# Troponin C (APZ42_030247), Daphnia magna

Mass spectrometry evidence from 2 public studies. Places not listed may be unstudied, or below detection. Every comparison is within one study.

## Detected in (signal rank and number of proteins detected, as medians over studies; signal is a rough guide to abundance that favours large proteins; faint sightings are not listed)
whole body [#210 of 4400 (1 study)]
gut [#400 of 5000 (1 study)]
whole organism [#410 of 2300 (1 study)]